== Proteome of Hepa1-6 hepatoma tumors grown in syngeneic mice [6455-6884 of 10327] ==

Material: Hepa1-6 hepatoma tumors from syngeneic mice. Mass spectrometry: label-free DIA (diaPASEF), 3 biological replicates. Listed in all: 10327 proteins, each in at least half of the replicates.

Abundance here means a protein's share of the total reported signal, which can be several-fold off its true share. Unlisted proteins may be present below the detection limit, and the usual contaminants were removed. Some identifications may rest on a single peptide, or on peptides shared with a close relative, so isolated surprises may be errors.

- Acss1 [Q99NB1]: 7.6 ppm
- Tlk1 [Q8C0V0]: 7.6 ppm
- Fbxw8 [Q8BIA4]: 7.6 ppm
- D17h6s53e [Q9Z1R4]: 7.6 ppm
- Fam20c [Q5MJS3]: 7.6 ppm
- Cmss1 [Q9CZT6]: 7.6 ppm
- Abcg2 [Q7TMS5]: 7.6 ppm
- Mon1a [Q6PDG8]: 7.5 ppm
- Arhgap15 [Q811M1]: 7.5 ppm
- Wrap53 [Q8VC51]: 7.5 ppm
- Unkl [Q5FWH2]: 7.5 ppm
- Snx29 [Q9D3S3]: 7.5 ppm
- Snx10 [Q9CWT3]: 7.5 ppm
- Kcnab2 [P62482]: 7.5 ppm
- Dennd4b [Q3U1Y4]: 7.5 ppm
- Fzd7 [Q61090]: 7.5 ppm
- Scrn1 [Q9CZC8]: 7.5 ppm
- Pphln1 [Q8K2H1]: 7.5 ppm
- Dpep1 [P31428]: 7.5 ppm
- Lilrb4a [Q64281]: 7.5 ppm
- Homer3 [Q99JP6]: 7.5 ppm
- Myo19 [Q5SV80]: 7.5 ppm
- Btd [Q8CIF4]: 7.5 ppm
- Slc12a2 [P55012]: 7.5 ppm
- Ccdc90b [Q8C3X2]: 7.5 ppm
- Mrpl33 [Q9CQP0]: 7.5 ppm
- Ig kappa chain V-VI region NQ2-6.1 (P04945): 7.5 ppm
- Galc [P54818]: 7.5 ppm
- Ark2n [Q8BH50]: 7.5 ppm
- Edil3 [O35474]: 7.5 ppm
- Klhl11 [Q8CE33]: 7.5 ppm
- Parp2 [O88554]: 7.5 ppm
- Nadsyn1 [Q711T7]: 7.5 ppm
- Zhx2 [Q8C0C0]: 7.4 ppm
- Trmt10a [Q8C1Z8]: 7.4 ppm
- Gtf2h5 [Q8K2X8]: 7.4 ppm
- Tmem192 [Q9CXT7]: 7.4 ppm
- Prpf18 [Q8BM39]: 7.4 ppm
- Borcs6 [Q9D6W8]: 7.4 ppm
- Cox10 [Q8CFY5]: 7.4 ppm
- Ly6c2 [P0CW03]: 7.4 ppm
- Pop5 [Q9DB28]: 7.4 ppm
- Msh3 [P13705]: 7.4 ppm
- Gnptg [Q6S5C2]: 7.4 ppm
- Smn1 [P97801]: 7.4 ppm
- Dnase2 [P56542]: 7.4 ppm
- Brap [Q99MP8]: 7.4 ppm
- Basp1 [Q91XV3]: 7.4 ppm
- Pdcl [Q9DBX2]: 7.4 ppm
- Tmc6 [Q7TN60]: 7.4 ppm
- Retnlg [Q8K426]: 7.4 ppm
- Pdgfc [Q8CI19]: 7.4 ppm
- Inpp4a [Q9EPW0]: 7.4 ppm
- Mocs2 [Q9Z224]: 7.4 ppm
- Als2cl [Q60I26]: 7.4 ppm
- Nxn [P97346]: 7.4 ppm
- Cic [Q924A2]: 7.4 ppm
- Serinc5 [Q8BHJ6]: 7.4 ppm
- Hgfac [Q9R098]: 7.4 ppm
- Kdm2b [Q6P1G2]: 7.4 ppm
- Gemin6 [Q9CX53]: 7.4 ppm
- Pus3 [Q9JI38]: 7.3 ppm
- Plcd1 [Q8R3B1]: 7.3 ppm
- B3galt6 [Q91Z92]: 7.3 ppm
- Shcbp1 [Q9Z179]: 7.3 ppm
- Camlg [P49070]: 7.3 ppm
- Pgap2 [Q3TQR0]: 7.3 ppm
- Nnmt [O55239]: 7.3 ppm
- Atp6ap2 [Q9CYN9]: 7.3 ppm
- Xkr6 [E9Q6C8]: 7.3 ppm
- Ank2 [Q8C8R3]: 7.3 ppm
- Rcbtb2 [Q99LJ7]: 7.3 ppm
- Mblac2 [Q8BL86]: 7.3 ppm
- Ero1b [Q8R2E9]: 7.3 ppm
- Mpg [Q04841]: 7.3 ppm
- Vps72 [Q62481]: 7.3 ppm
- Tnni2 [P13412]: 7.3 ppm
- Fyco1 [Q8VDC1]: 7.3 ppm
- Atp13a3 [Q5XF89]: 7.3 ppm
- Mdm2 [P23804]: 7.3 ppm
- Ctnnbip1 [Q9JJN6]: 7.3 ppm
- Slc39a11 [Q8BWY7]: 7.3 ppm
- Emp2 [O88662]: 7.3 ppm
- Klf13 [Q9JJZ6]: 7.3 ppm
- Ppcdc [Q8BZB2]: 7.3 ppm
- Runx2 [Q08775]: 7.3 ppm
- Rhag [Q9QUT0]: 7.3 ppm
- Rrp36 [Q3UFY0]: 7.2 ppm
- Plk2 [P53351]: 7.2 ppm
- Supt7l [Q9CZV5]: 7.2 ppm
- Ctsk [P55097]: 7.2 ppm
- Sipa1l2 [Q80TE4]: 7.2 ppm
- Sp4 [Q62445]: 7.2 ppm
- Yap1 [P46938]: 7.2 ppm
- Tpk1 [Q9R0M5]: 7.2 ppm
- F5 [O88783]: 7.2 ppm
- Gskip [Q8BGR8]: 7.2 ppm
- Rnf13 [O54965]: 7.2 ppm
- Ap4s1 [Q9WVL1]: 7.2 ppm
- Mettl2 [Q8BMK1]: 7.2 ppm
- Ppp6r2 [Q8R3Q2]: 7.2 ppm
- Nfkbib [Q60778]: 7.2 ppm
- Tbx3 [P70324]: 7.2 ppm
- Ggact [Q923B0]: 7.2 ppm
- Furin [P23188]: 7.2 ppm
- Hyal2 [O35632]: 7.2 ppm
- Senp7 [Q8BUH8]: 7.2 ppm
- Ndufv3 [Q8BK30]: 7.2 ppm
- Cdh4 [P39038]: 7.2 ppm
- Cplane2 [A2A825]: 7.2 ppm
- Tmem50b [Q9D1X9]: 7.2 ppm
- Cdc42ep5 [Q9Z0X0]: 7.2 ppm
- Tgfbr2 [Q62312]: 7.2 ppm
- Mex3d [Q3UE17]: 7.2 ppm
- Fam89b [Q9QUI1]: 7.2 ppm
- Arfrp1 [Q8BXL7]: 7.2 ppm
- Pex12 [Q8VC48]: 7.2 ppm
- Nfkbia [Q9Z1E3]: 7.2 ppm
- P2ry2 [P35383]: 7.2 ppm
- Aagab [Q8R2R3]: 7.2 ppm
- Rcor3 [Q6PGA0]: 7.1 ppm
- Plek2 [Q9WV52]: 7.1 ppm
- Stx11 [Q9D3G5]: 7.1 ppm
- Sin3b [Q62141]: 7.1 ppm
- S100a14 [Q9D2Q8]: 7.1 ppm
- Zbtb32 [Q9JKD9]: 7.1 ppm
- Abhd5 [Q9DBL9]: 7.1 ppm
- Tmem147 [Q9CQG6]: 7.1 ppm
- Tmem9 [Q9CR23]: 7.1 ppm
- Pex13 [Q9D0K1]: 7.1 ppm
- Ppil2 [Q9D787]: 7.1 ppm
- Baz2b [A2AUY4]: 7.1 ppm
- Trafd1 [Q3UDK1]: 7.1 ppm
- Ldlr [P35951]: 7.1 ppm
- Tmem68 [Q9D850]: 7.1 ppm
- Pnpla2 [Q8BJ56]: 7.1 ppm
- Trim59 [Q922Y2]: 7.1 ppm
- Mtss1 [Q8R1S4]: 7.1 ppm
- Dnajc21 [E9Q8D0]: 7.1 ppm
- Sra1 [Q80VJ2]: 7.1 ppm
- Adam15 [O88839]: 7.1 ppm
- Evpl [Q9D952]: 7 ppm
- Lsm10 [Q8QZX5]: 7 ppm
- Msx1 [P13297]: 7 ppm
- Znf511 [Q6P0X2]: 7 ppm
- Mief1 [Q8BGV8]: 7 ppm
- Pik3cd [O35904]: 7 ppm
- Hunk [O88866]: 7 ppm
- Scnm1 [Q8K136]: 7 ppm
- H3-5 [P02301]: 7 ppm
- Dcaf5 [Q80T85]: 7 ppm
- Prrx2 [Q06348]: 7 ppm
- Lmo4 [P61969]: 7 ppm
- Emsy [Q8BMB0]: 7 ppm
- Grb14 [Q9JLM9]: 7 ppm
- Rab17 [P35292]: 7 ppm
- Gpn3 [Q9D3W4]: 7 ppm
- Tmem119 [Q8R138]: 7 ppm
- Ino80c [Q8BHA0]: 7 ppm
- Rere [Q80TZ9]: 7 ppm
- Sppl3 [Q9CUS9]: 7 ppm
- Tdrd6 [P61407]: 7 ppm
- Caskin2 [Q8VHK1]: 7 ppm
- Kctd1 [Q5M956]: 7 ppm
- Pros1 [Q08761]: 7 ppm
- Wls [Q6DID7]: 7 ppm
- Phaf1 [Q922R1]: 7 ppm
- Tmem256 [Q5F285]: 7 ppm
- Pax2 [P32114]: 6.9 ppm
- Nsd2 [Q8BVE8]: 6.9 ppm
- Cx3cl1 [O35188]: 6.9 ppm
- Crtc3 [Q91X84]: 6.9 ppm
- Pole [Q9WVF7]: 6.9 ppm
- Dicer1 [Q8R418]: 6.9 ppm
- Naa40 [Q8VE10]: 6.9 ppm
- Scaf1 [Q5U4C3]: 6.9 ppm
- Lzts2 [Q91YU6]: 6.9 ppm
- P3h3 [Q8CG70]: 6.9 ppm
- Vmac [Q8BP01]: 6.9 ppm
- Borcs7 [Q9CRC6]: 6.9 ppm
- Vps8 [Q0P5W1]: 6.9 ppm
- Incenp [Q9WU62]: 6.9 ppm
- Capn7 [Q9R1S8]: 6.9 ppm
- Stat5a [P42230]: 6.9 ppm
- Sclt1 [G5E861]: 6.9 ppm
- Gzma [P11032]: 6.9 ppm
- Yeats2 [Q3TUF7]: 6.9 ppm
- Clec6a [Q9JKF4]: 6.9 ppm
- Phyh [O35386]: 6.9 ppm
- Clk1 [P22518]: 6.9 ppm
- Cacnb1 [Q8R3Z5]: 6.9 ppm
- Med13 [Q5SWW4]: 6.9 ppm
- Tp53 [P02340]: 6.9 ppm
- Atp9a [O70228]: 6.8 ppm
- Cyp7b1 [Q60991]: 6.8 ppm
- Ccdc43 [Q9CR29]: 6.8 ppm
- Atp8b2 [P98199]: 6.8 ppm
- Slc35b3 [Q922Q5]: 6.8 ppm
- Clec2d [Q91V08]: 6.8 ppm
- Pdxp [P60487]: 6.8 ppm
- Rnd3 [P61588]: 6.8 ppm
- Epg5 [Q80TA9]: 6.8 ppm
- Dennd1a [Q8K382]: 6.8 ppm
- Bcl2 [P10417]: 6.8 ppm
- Kif16b [B1AVY7]: 6.8 ppm
- Arb2a [Q3TNH5]: 6.8 ppm
- Ap5z1 [Q3U829]: 6.8 ppm
- Kif20a [P97329]: 6.8 ppm
- Kyat1 [Q8BTY1]: 6.8 ppm
- Tmem18 [Q3TUD9]: 6.8 ppm
- Banp [Q8VBU8]: 6.8 ppm
- Vezt [Q3ZK22]: 6.8 ppm
- Ifrd1 [P19182]: 6.8 ppm
- Smdt1 [Q9DB10]: 6.8 ppm
- Fbxo45 [Q8K3B1]: 6.8 ppm
- Plxna3 [P70208]: 6.8 ppm
- F8a1 [Q00558]: 6.8 ppm
- Atp2b4 [Q6Q477]: 6.8 ppm
- Ttc5 [Q99LG4]: 6.8 ppm
- Snupn [Q80W37]: 6.7 ppm
- Gas6 [Q61592]: 6.7 ppm
- Nf2 [P46662]: 6.7 ppm
- C2cd2l [Q80X80]: 6.7 ppm
- Cnrip1 [Q5M8N0]: 6.7 ppm
- Trir [Q9D735]: 6.7 ppm
- Ddhd1 [Q80YA3]: 6.7 ppm
- Dennd1b [Q3U1T9]: 6.7 ppm
- Pcnt [P48725]: 6.7 ppm
- Bcl9l [Q67FY2]: 6.7 ppm
- Mast4 [Q811L6]: 6.7 ppm
- Arl4c [P61208]: 6.7 ppm
- Stard7 [Q8R1R3]: 6.7 ppm
- Aldh1a3 [Q9JHW9]: 6.7 ppm
- Ig lambda-1 chain C region (P01843): 6.7 ppm
- UPF0449 protein C19orf25 homolog (Q9D7E4): 6.7 ppm
- Nbr1 [P97432]: 6.7 ppm
- Ptp4a1 [Q63739]: 6.7 ppm
- Katnal1 [Q8K0T4]: 6.7 ppm
- Dynlt2b [Q9CQ66]: 6.7 ppm
- Cmklr1 [P97468]: 6.7 ppm
- Matcap2 [Q7TQE7]: 6.7 ppm
- Josd2 [Q9CR30]: 6.7 ppm
- Cfap61 [Q8CEL2]: 6.7 ppm
- Mob3a [Q8BSU7]: 6.7 ppm
- Klhl41 [A2AUC9]: 6.7 ppm
- Ltbp3 [Q61810]: 6.7 ppm
- Rap1gap [A2ALS5]: 6.7 ppm
- Hps3 [Q91VB4]: 6.7 ppm
- Ldb1 [P70662]: 6.7 ppm
- Uqcc3 [Q8K2T4]: 6.6 ppm
- Osgepl1 [Q6PEB4]: 6.6 ppm
- Tjp3 [Q9QXY1]: 6.6 ppm
- Angpt2 [O35608]: 6.6 ppm
- Bdh1 [Q80XN0]: 6.6 ppm
- Morf4l1 [P60762]: 6.6 ppm
- Kat14 [Q8CID0]: 6.6 ppm
- Tab2 [Q99K90]: 6.6 ppm
- Gpam [Q61586]: 6.6 ppm
- Fdft1 [P53798]: 6.6 ppm
- Pex6 [Q99LC9]: 6.6 ppm
- Septin6 [Q9R1T4]: 6.6 ppm
- Slc4a4 [O88343]: 6.6 ppm
- Lztr1 [Q9CQ33]: 6.6 ppm
- Cdk12 [Q14AX6]: 6.6 ppm
- Clec2i [Q9WVF9]: 6.6 ppm
- Orai2 [Q8BH10]: 6.6 ppm
- Phospho2 [Q9D9M5]: 6.6 ppm
- Mrpl51 [Q9CPY1]: 6.6 ppm
- Peds1 [Q99LQ7]: 6.6 ppm
- Ltbp2 [O08999]: 6.6 ppm
- Cfap298 [Q8BL95]: 6.6 ppm
- Madd [Q80U28]: 6.6 ppm
- Orai1 [Q8BWG9]: 6.6 ppm
- Pfkfb1 [P70266]: 6.6 ppm
- Mettl8 [A2AUU0]: 6.6 ppm
- Ppp1r37 [Q8BKR5]: 6.6 ppm
- Ptpn21 [Q62136]: 6.6 ppm
- Nos3 [P70313]: 6.6 ppm
- Fcn1 [O70165]: 6.6 ppm
- Dennd2a [Q8C4S8]: 6.5 ppm
- Znf516 [Q7TSH3]: 6.5 ppm
- Tubgcp4 [Q9D4F8]: 6.5 ppm
- Fads3 [Q9JJE7]: 6.5 ppm
- Adck5 [Q80V03]: 6.5 ppm
- Pithd1 [Q8BWR2]: 6.5 ppm
- Nsmce2 [Q91VT1]: 6.5 ppm
- Irf8 [P23611]: 6.5 ppm
- Ogfod1 [Q3U0K8]: 6.5 ppm
- Chst12 [Q99LL3]: 6.5 ppm
- Naip2 [Q9QUK4]: 6.5 ppm
- Katnb1 [Q8BG40]: 6.5 ppm
- Yju2 [Q9D6J3]: 6.5 ppm
- Phf23 [Q8BSN5]: 6.5 ppm
- Eif4enif1 [Q9EST3]: 6.5 ppm
- Ig kappa chain V-V region L6 (P01638): 6.5 ppm
- Tead2 [P48301]: 6.5 ppm
- Spry4 [Q9WTP2]: 6.5 ppm
- Klf12 [O35738]: 6.5 ppm
- Tcf25 [Q8R3L2]: 6.5 ppm
- Shkbp1 [Q6P7W2]: 6.5 ppm
- Mafk [Q61827]: 6.5 ppm
- Arid4b [A2CG63]: 6.5 ppm
- Zfyve26 [Q5DU37]: 6.5 ppm
- Wdr59 [Q8C0M0]: 6.5 ppm
- Tsc2 [Q61037]: 6.5 ppm
- Pigw [Q8C398]: 6.5 ppm
- Art3 [Q8R2G4]: 6.5 ppm
- Sys1 [Q78S06]: 6.5 ppm
- Ccny [Q8BGU5]: 6.4 ppm
- Apba3 [O88888]: 6.4 ppm
- Haus7 [Q8BKT8]: 6.4 ppm
- Gxylt2 [Q810K9]: 6.4 ppm
- Sipa1l3 [G3X9J0]: 6.4 ppm
- Fkbpl [O35450]: 6.4 ppm
- Prdm10 [Q3UTQ7]: 6.4 ppm
- Enah [Q03173]: 6.4 ppm
- Med6 [Q921D4]: 6.4 ppm
- Sult1c2 [Q9D939]: 6.4 ppm
- Sharpin [Q91WA6]: 6.4 ppm
- Snx21 [Q3UR97]: 6.4 ppm
- Gzmd [P11033]: 6.4 ppm
- Serpinb10 [Q8K1K6]: 6.4 ppm
- Nrp2 [O35375]: 6.4 ppm
- Tbc1d25 [A1A5B6]: 6.4 ppm
- Fap [P97321]: 6.4 ppm
- Mbtps2 [Q8CHX6]: 6.4 ppm
- Topbp1 [Q6ZQF0]: 6.4 ppm
- Ahdc1 [Q6PAL7]: 6.4 ppm
- Kbtbd11 [Q8BNW9]: 6.4 ppm
- Nr2c2 [P49117]: 6.4 ppm
- Tsc22d3 [Q9Z2S7]: 6.4 ppm
- Pank4 [Q80YV4]: 6.3 ppm
- Krcc1 [Q99JT5]: 6.3 ppm
- Leprotl1 [Q9CQ74]: 6.3 ppm
- Tcp11l2 [Q8K1H7]: 6.3 ppm
- Trim31 [Q8R0K2]: 6.3 ppm
- Snap47 [Q8R570]: 6.3 ppm
- Fchsd2 [Q3USJ8]: 6.3 ppm
- Znf431 [E9QAG8]: 6.3 ppm
- Abi2 [P62484]: 6.3 ppm
- Mea1 [Q64327]: 6.3 ppm
- Srfbp1 [Q9CZ91]: 6.3 ppm
- Gdpgp1 [Q3TLS3]: 6.3 ppm
- Sema4a [Q62178]: 6.3 ppm
- Nme6 [O88425]: 6.3 ppm
- Arhgap12 [Q8C0D4]: 6.3 ppm
- Ccdc68 [Q8BVC4]: 6.3 ppm
- Birc5 [O70201]: 6.3 ppm
- Mbtd1 [Q6P5G3]: 6.3 ppm
- Mmab [Q9D273]: 6.3 ppm
- Dnajc15 [Q78YY6]: 6.3 ppm
- Tango2 [P54797]: 6.3 ppm
- Nusap1 [Q9ERH4]: 6.3 ppm
- Etv4 [P28322]: 6.3 ppm
- Jmjd7 [P0C872]: 6.3 ppm
- Fhip1b [Q3U2I3]: 6.3 ppm
- Sergef [Q80YD6]: 6.3 ppm
- Cnot6 [Q8K3P5]: 6.3 ppm
- Cwf19l2 [Q8BG79]: 6.3 ppm
- Slc41a3 [Q921R8]: 6.3 ppm
- Usp12 [Q9D9M2]: 6.3 ppm
- Msrb2 [Q78J03]: 6.3 ppm
- Ig heavy chain V region 5-84 (P18525): 6.2 ppm
- Mmp15 [O54732]: 6.2 ppm
- Sash1 [P59808]: 6.2 ppm
- Oas3 [Q8VI93]: 6.2 ppm
- Fn3krp [Q8K274]: 6.2 ppm
- Hal [P35492]: 6.2 ppm
- C2 [P21180]: 6.2 ppm
- Ckap2 [Q3V1H1]: 6.2 ppm
- Ddb2 [Q99J79]: 6.2 ppm
- Slc25a28 [Q8R0Z5]: 6.2 ppm
- Plpp1 [Q61469]: 6.2 ppm
- Wdr37 [Q8CBE3]: 6.2 ppm
- Gstt2 [Q61133]: 6.2 ppm
- Zfhx3 [Q61329]: 6.2 ppm
- Ing1 [Q9QXV3]: 6.2 ppm
- Eaf1 [Q9D4C5]: 6.2 ppm
- Tsc1 [Q9EP53]: 6.2 ppm
- Hebp1 [Q9R257]: 6.2 ppm
- Ig kappa chain V-V region MOPC 149 (P01636): 6.2 ppm
- Nudt1 [P53368]: 6.2 ppm
- Slc35a3 [Q8R1T4]: 6.2 ppm
- Med8 [Q9D7W5]: 6.2 ppm
- Bcl2l11 [O54918]: 6.2 ppm
- Tango6 [Q8C3S2]: 6.2 ppm
- B4galt5 [Q9JMK0]: 6.2 ppm
- Camsap2 [Q8C1B1]: 6.2 ppm
- Ccnl2 [Q9JJA7]: 6.2 ppm
- Med11 [Q9D8C6]: 6.2 ppm
- Csgalnact2 [Q8C1F4]: 6.2 ppm
- Tmed1 [Q3V009]: 6.2 ppm
- Ikzf1 [Q03267]: 6.2 ppm
- Gpn1 [Q8VCE2]: 6.1 ppm
- Cacna2d1 [O08532]: 6.1 ppm
- Cadm4 [Q8R464]: 6.1 ppm
- Trip4 [Q9QXN3]: 6.1 ppm
- Pkd2 [O35245]: 6.1 ppm
- Pdcd1lg2 [Q9WUL5]: 6.1 ppm
- Lsm11 [Q8BUV6]: 6.1 ppm
- Bltp3b [A2RSJ4]: 6.1 ppm
- Pdzrn3 [Q69ZS0]: 6.1 ppm
- Gdpd3 [Q99LY2]: 6.1 ppm
- Polrmt [Q8BKF1]: 6.1 ppm
- Bcat1 [P24288]: 6.1 ppm
- Tank [P70347]: 6.1 ppm
- Frmd4a [Q8BIE6]: 6.1 ppm
- Pik3cb [Q8BTI9]: 6.1 ppm
- Ap5m1 [Q8BJ63]: 6.1 ppm
- Padi2 [Q08642]: 6.1 ppm
- Brpf3 [B2KF05]: 6.1 ppm
- Arrdc1 [Q99KN1]: 6.1 ppm
- Rreb1 [Q3UH06]: 6.1 ppm
- Mtfp1 [Q9CRB8]: 6.1 ppm
- Eeig2 [Q8BQS4]: 6.1 ppm
- F3 [P20352]: 6.1 ppm
- Mapk8ip3 [Q9ESN9]: 6.1 ppm
- Itpkc [Q7TS72]: 6.1 ppm
- Dok3 [Q9QZK7]: 6.1 ppm
- Mpzl2 [O70255]: 6.1 ppm
- Crot [Q9DC50]: 6.1 ppm
- Epb41l5 [Q8BGS1]: 6.1 ppm
- Tcf4 [Q60722]: 6.1 ppm
- UPF0415 protein C7orf25 homolog (Q91WD4): 6 ppm
- C5ar1 [P30993]: 6 ppm
- Orc2 [Q60862]: 6 ppm
- Flcn [Q8QZS3]: 6 ppm
- Traf3ip2 [Q8N7N6]: 6 ppm
- Wdfy3 [Q6VNB8]: 6 ppm
- Jak3 [Q62137]: 6 ppm